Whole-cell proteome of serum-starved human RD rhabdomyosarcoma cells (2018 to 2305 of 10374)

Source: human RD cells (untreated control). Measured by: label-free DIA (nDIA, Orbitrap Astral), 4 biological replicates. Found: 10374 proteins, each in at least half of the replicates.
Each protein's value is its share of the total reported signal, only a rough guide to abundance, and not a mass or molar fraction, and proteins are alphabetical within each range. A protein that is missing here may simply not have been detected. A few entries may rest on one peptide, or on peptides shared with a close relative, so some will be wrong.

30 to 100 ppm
  AARS2 – Alanine--tRNA ligase, mitochondrial
  ABCD3 – ATP-binding cassette sub-family D member 3
  ABI2 – Abl interactor 2
  ABRACL – Costars family protein ABRACL
  ACTL6B – Actin-like protein 6B
  ADD3 – Gamma-adducin
  ADISSP – Adipose-secreted signaling protein
  AGL – Glycogen debranching enzyme
  AK5 – Adenylate kinase isoenzyme 5
  ANAPC7 – Anaphase-promoting complex subunit 7
  ANXA4 – Annexin A4
  AP2A2 – AP-2 complex subunit alpha-2
  AP3S1 – AP-3 complex subunit sigma-1
  AQR – RNA helicase aquarius
  ARFGAP1 – ADP-ribosylation factor GTPase-activating protein 1
  ARHGEF1 – Rho guanine nucleotide exchange factor 1
  ARL2 – ADP-ribosylation factor-like protein 2
  ARMC1 – Armadillo repeat-containing protein 1
  ARMC6 – Armadillo repeat-containing protein 6
  ARMCX3 – Armadillo repeat-containing X-linked protein 3
  ATG3 – Ubiquitin-like-conjugating enzyme ATG3
  ATG9A – Autophagy-related protein 9A
  ATP6V0A1 – V-type proton ATPase 116 kDa subunit a 1
  ATP6V0C – V-type proton ATPase 16 kDa proteolipid subunit c
  ATP6V1F – V-type proton ATPase subunit F
  BCAM – Basal cell adhesion molecule
  BCAS2 – Pre-mRNA-splicing factor SPF27
  BCS1L – Mitochondrial chaperone BCS1
  BMS1 – Ribosome biogenesis protein BMS1 homolog
  BRD4 – Bromodomain-containing protein 4
  CAMK2G – Calcium/calmodulin-dependent protein kinase type II subunit gamma
  CASK – Peripheral plasma membrane protein CASK
  CASP6 – Caspase-6
  CAT – Catalase
  CCDC158 – Coiled-coil domain-containing protein 158
  CD81 – CD81 antigen
  CDH13 – Cadherin-13
  CDK16 – Cyclin-dependent kinase 16
  CDKN2A – Cyclin-dependent kinase inhibitor 2A
  CHLSN – Protein cholesin
  CHRAC1 – Chromatin accessibility complex protein 1
  CKM – Creatine kinase M-type
  CLPP – ATP-dependent Clp protease proteolytic subunit, mitochondrial
  CLPTM1L – Lipid scramblase CLPTM1L
  CLTB – Clathrin light chain B
  CNIH4 – Protein cornichon homolog 4
  COIL – Coilin
  CORO7 – Coronin-7
  CPS1 – Carbamoyl-phosphate synthase [ammonia], mitochondrial
  CSK – Tyrosine-protein kinase CSK
  CSNK1A1 – Casein kinase I isoform alpha
  CSNK2A2 – Casein kinase II subunit alpha'
  CUL1 – Cullin-1
  CUL2 – Cullin-2
  CUL4B – Cullin-4B
  CZIB – CXXC motif containing zinc binding protein
  DAG1 – Dystroglycan 1
  DCAF13 – DDB1- and CUL4-associated factor 13
  DCTN3 – Dynactin subunit 3
  DCTPP1 – dCTP pyrophosphatase 1
  DDX10 – Probable ATP-dependent RNA helicase DDX10
  DDX60 – Probable ATP-dependent RNA helicase DDX60
  DHPS – Deoxyhypusine synthase
  DHX36 – ATP-dependent DNA/RNA helicase DHX36
  DHX57 – Putative ATP-dependent RNA helicase DHX57
  DNAAF5 – Dynein axonemal assembly factor 5
  DNAJC11 – DnaJ homolog subfamily C member 11
  DNAJC3 – DnaJ homolog subfamily C member 3
  DPYSL3 – Dihydropyrimidinase-related protein 3
  DRAP1 – Dr1-associated corepressor
  DST – Dystonin
  ECI2 – Enoyl-CoA delta isomerase 2
  EIF2B2 – Translation initiation factor eIF2B subunit beta
  EMC2 – ER membrane protein complex subunit 2
  EMC7 – Endoplasmic reticulum membrane protein complex subunit 7
  EPS15 – Epidermal growth factor receptor substrate 15
  EXOC4 – Exocyst complex component 4
  EXOSC3 – Exosome complex component RRP40
  EXOSC4 – Exosome complex component RRP41
  EXOSC7 – Exosome complex component RRP42
  FAM136A – Protein FAM136A
  FLOT1 – Flotillin-1
  FRG1 – Protein FRG1
  GAA – Lysosomal alpha-glucosidase
  GADD45GIP1 – Large ribosomal subunit protein mL64
  GALE – UDP-glucose 4-epimerase
  GATAD2B – Transcriptional repressor p66-beta
  GCDH – Glutaryl-CoA dehydrogenase, mitochondrial
  GEMIN5 – Gem-associated protein 5
  GIGYF2 – GRB10-interacting GYF protein 2
  GLB1 – Beta-galactosidase
  GLG1 – Golgi apparatus protein 1
  GLUL – Glutamine synthetase
  GNE – Bifunctional UDP-N-acetylglucosamine 2-epimerase/N-acetylmannosamine kinase
  GNL2 – Nucleolar GTP-binding protein 2
  GNPNAT1 – Glucosamine 6-phosphate N-acetyltransferase
  GOLGA2 – Golgin subfamily A member 2
  GOLT1B – Vesicle transport protein GOT1B
  GOPC – Golgi-associated PDZ and coiled-coil motif-containing protein
  GTF3C2 – General transcription factor 3C polypeptide 2
  HBS1L – HBS1-like protein
  HEBP1 – Heme-binding protein 1
  HERC4 – Probable E3 ubiquitin-protein ligase HERC4
  HK2 – Hexokinase-2
  HNRNPH2 – Heterogeneous nuclear ribonucleoprotein H2
  HYPK – Huntingtin-interacting protein K
  IDH3B – Isocitrate dehydrogenase [NAD] subunit beta, mitochondrial
  IFT25 – Intraflagellar transport protein 25 homolog
  ILK – Scaffold protein ILK
  ILVBL – 2-hydroxyacyl-CoA lyase 2
  IMPA1 – Inositol monophosphatase 1
  IMPDH1 – Inosine-5'-monophosphate dehydrogenase 1
  IRGQ – Immunity-related GTPase family Q protein
  IWS1 – Protein IWS1 homolog
  KDELR1 – ER lumen protein-retaining receptor 1
  KIF11 – Kinesin-like protein KIF11
  KPNA5 – Importin subunit alpha-6
  KYAT3 – Kynurenine--oxoglutarate transaminase 3
  LARP4 – La-related protein 4
  LAS1L – Ribosomal biogenesis protein LAS1L
  LIN7A – Protein lin-7 homolog A
  LNPEP – Leucyl-cystinyl aminopeptidase
  LNPK – Endoplasmic reticulum junction formation protein lunapark
  LSM14A – Protein LSM14 homolog A
  MACROH2A2 – Core histone macro-H2A.2
  MAIP1 – m-AAA protease-interacting protein 1, mitochondrial
  MAP2 – Microtubule-associated protein 2
  MAP3K20 – Mitogen-activated protein kinase kinase kinase 20
  MAP7D1 – MAP7 domain-containing protein 1
  MAPK3 – Mitogen-activated protein kinase 3
  MAPRE2 – Microtubule-associated protein RP/EB family member 2
  MDN1 – Midasin
  MFAP1 – Microfibrillar-associated protein 1
  MGST2 – Microsomal glutathione S-transferase 2
  MINPP1 – Multiple inositol polyphosphate phosphatase 1
  MLLT11 – Protein AF1q
  MMS19 – MMS19 nucleotide excision repair protein homolog
  MON2 – Protein MON2 homolog
  MRI1 – Methylthioribose-1-phosphate isomerase
  MRM3 – rRNA methyltransferase 3, mitochondrial
  MRPL10 – Large ribosomal subunit protein uL10m
  MRPL41 – Large ribosomal subunit protein mL41
  MRPL43 – Large ribosomal subunit protein mL43
  MRPS16 – Small ribosomal subunit protein bS16m
  MRPS17 – Small ribosomal subunit protein uS17m
  MRPS9 – Small ribosomal subunit protein uS9m
  MRRF – Ribosome-recycling factor, mitochondrial
  MTAP – S-methyl-5'-thioadenosine phosphorylase
  MTOR – Serine/threonine-protein kinase mTOR
  MTX1 – Metaxin-1
  NAA10 – N-alpha-acetyltransferase 10
  NAPG – Gamma-soluble NSF attachment protein
  NCLN – BOS complex subunit NCLN
  NDUFA12 – NADH dehydrogenase [ubiquinone] 1 alpha subcomplex subunit 12
  NDUFAB1 – Acyl carrier protein, mitochondrial
  NDUFAF3 – NADH dehydrogenase [ubiquinone] 1 alpha subcomplex assembly factor 3
  NDUFB9 – NADH dehydrogenase [ubiquinone] 1 beta subcomplex subunit 9
  NDUFC2 – NADH dehydrogenase [ubiquinone] 1 subunit C2
  NDUFS8 – NADH dehydrogenase [ubiquinone] iron-sulfur protein 8, mitochondrial
  NELFE – Negative elongation factor E
  NEMF – Ribosome quality control complex subunit NEMF
  NENF – Neudesin
  NGFR – Tumor necrosis factor receptor superfamily member 16
  NHERF1 – Na(+)/H(+) exchange regulatory cofactor NHE-RF1
  NOC4L – Nucleolar complex protein 4 homolog
  NOL11 – Nucleolar protein 11
  NOP16 – Nucleolar protein 16
  NOP53 – Ribosome biogenesis protein NOP53
  NRBP1 – Nuclear receptor-binding protein
  NUCKS1 – Nuclear ubiquitous casein and cyclin-dependent kinase substrate 1
  NUDT1 – Oxidized purine nucleoside triphosphate hydrolase
  NUDT16 – U8 snoRNA-decapping enzyme
  NUDT3 – Diphosphoinositol polyphosphate phosphohydrolase 1
  NUP88 – Nuclear pore complex protein Nup88
  NXN – Nucleoredoxin
  OASL – 2'-5'-oligoadenylate synthase-like protein
  OGA – Protein O-GlcNAcase
  OGFR – Opioid growth factor receptor
  OSBP – Oxysterol-binding protein 1
  OXA1L – Mitochondrial inner membrane protein OXA1L
  PAAF1 – Proteasomal ATPase-associated factor 1
  PALM2AKAP2 – PALM2-AKAP2 fusion protein
  PAPOLA – Poly(A) polymerase alpha
  PAPSS2 – Bifunctional 3'-phosphoadenosine 5'-phosphosulfate synthase 2
  PC – Pyruvate carboxylase, mitochondrial
  PCM1 – Pericentriolar material 1 protein
  PDLIM7 – PDZ and LIM domain protein 7
  PDPR – Pyruvate dehydrogenase phosphatase regulatory subunit, mitochondrial
  PGM3 – Phosphoacetylglucosamine mutase
  PGP – Glycerol-3-phosphate phosphatase
  PICALM – Phosphatidylinositol-binding clathrin assembly protein
  PIH1D1 – PIH1 domain-containing protein 1
  PLCB3 – 1-phosphatidylinositol 4,5-bisphosphate phosphodiesterase beta-3
  PLCG1 – 1-phosphatidylinositol 4,5-bisphosphate phosphodiesterase gamma-1
  PNO1 – RNA-binding protein PNO1
  PNPLA8 – Calcium-independent phospholipase A2-gamma
  POFUT2 – GDP-fucose protein O-fucosyltransferase 2
  POLA1 – DNA polymerase alpha catalytic subunit
  POLE3 – DNA polymerase epsilon subunit 3
  POLR1D – DNA-directed RNA polymerases I and III subunit RPAC2
  POLR2A – DNA-directed RNA polymerase II subunit RPB1
  POP1 – Ribonucleases P/MRP protein subunit POP1
  PPIG – Peptidyl-prolyl cis-trans isomerase G
  PPP1R8 – Nuclear inhibitor of protein phosphatase 1
  PPP2R5D – Serine/threonine-protein phosphatase 2A 56 kDa regulatory subunit delta isoform
  PPP3CA – Protein phosphatase 3 catalytic subunit alpha
  PPP6C – Serine/threonine-protein phosphatase 6 catalytic subunit
  PRKAG2 – 5'-AMP-activated protein kinase subunit gamma-2
  PRPSAP2 – Phosphoribosyl pyrophosphate synthase-associated protein 2
  PRRC2A – Protein PRRC2A
  PSAP – Prosaposin
  PURB – Transcriptional regulator protein Pur-beta
  PXN – Paxillin
  PYM1 – Partner of Y14 and mago
  QTRT1 – Queuine tRNA-ribosyltransferase catalytic subunit 1
  RAB3GAP1 – Rab3 GTPase-activating protein catalytic subunit
  RAB8A – Ras-related protein Rab-8A
  RABGGTB – Geranylgeranyl transferase type-2 subunit beta
  RANBP17 – Ran-binding protein 17
  RBMS1 – RNA-binding motif, single-stranded-interacting protein 1
  RBP1 – Retinol-binding protein 1
  RFC3 – Replication factor C subunit 3
  RHOC – Rho-related GTP-binding protein RhoC
  ROCK2 – Rho-associated protein kinase 2
  RPAP3 – RNA polymerase II-associated protein 3
  RPS29 – Small ribosomal subunit protein uS14
  RRAS – Ras-related protein R-Ras
  RRP15 – RRP15-like protein
  RRP1B – Ribosomal RNA processing protein 1 homolog B
  RTF1 – RNA polymerase-associated protein RTF1 homolog
  S100A4 – Protein S100-A4
  SAMHD1 – Deoxynucleoside triphosphate triphosphohydrolase SAMHD1
  SCRIB – Protein scribble homolog
  SDF4 – 45 kDa calcium-binding protein
  SERPINB1 – Leukocyte elastase inhibitor
  SGPL1 – Sphingosine-1-phosphate lyase 1
  SH3GL1 – Endophilin-A2
  SIX5 – Homeobox protein SIX5
  SKIC8 – Superkiller complex protein 8
  SMARCE1 – SWI/SNF-related matrix-associated actin-dependent regulator of chromatin subfamily E member 1
  SMCHD1 – Structural maintenance of chromosomes flexible hinge domain-containing protein 1
  SMIM20 – Small integral membrane protein 20
  SMS – Spermine synthase
  SNAP23 – Synaptosomal-associated protein 23
  SNCA – Alpha-synuclein
  SNRPB2 – U2 small nuclear ribonucleoprotein B''
  SNX2 – Sorting nexin-2
  SPC24 – Kinetochore protein Spc24
  STRN3 – Striatin-3
  STX7 – Syntaxin-7
  SUCLG2 – Succinate--CoA ligase [GDP-forming] subunit beta, mitochondrial
  SYNJ2BP – Synaptojanin-2-binding protein
  TATDN1 – Deoxyribonuclease TATDN1
  TBCD – Tubulin-specific chaperone D
  THOC3 – THO complex subunit 3
  THUMPD1 – THUMP domain-containing protein 1
  TIGAR – Fructose-2,6-bisphosphatase TIGAR
  TMED2 – Transmembrane emp24 domain-containing protein 2
  TMEM123 – Porimin
  TMEM263 – Transmembrane protein 263
  TMTC3 – Protein O-mannosyl-transferase TMTC3
  TMX2 – Thioredoxin-related transmembrane protein 2
  TP53RK – EKC/KEOPS complex subunit TP53RK
  TPP1 – Tripeptidyl-peptidase 1
  TPPP3 – Tubulin polymerization-promoting protein family member 3
  TRAPPC3 – Trafficking protein particle complex subunit 3
  TRIP10 – Cdc42-interacting protein 4
  TSFM – Elongation factor Ts, mitochondrial
  TSG101 – Tumor susceptibility gene 101 protein
  TTC4 – Tetratricopeptide repeat protein 4
  TYMS – Thymidylate synthase
  UAP1 – UDP-N-acetylhexosamine pyrophosphorylase
  UBL5 – Ubiquitin-like protein 5
  UBXN7 – UBX domain-containing protein 7
  UCHL3 – Ubiquitin carboxyl-terminal hydrolase isozyme L3
  UROD – Uroporphyrinogen decarboxylase
  USP11 – Ubiquitin carboxyl-terminal hydrolase 11
  UTP14A – U3 small nucleolar RNA-associated protein 14 homolog A
  UTP20 – Small subunit processome component 20 homolog
  UTP4 – U3 small nucleolar RNA-associated protein 4 homolog
  UTRN – Utrophin
  VAV2 – Guanine nucleotide exchange factor VAV2
  WASF2 – Actin-binding protein WASF2
  WASL – Actin nucleation-promoting factor WASL
  WDR82 – WD repeat-containing protein 82
  ZC3H11A – Zinc finger CCCH domain-containing protein 11A
  ZCCHC3 – Zinc finger CCHC domain-containing protein 3
  ZNRD2 – Protein ZNRD2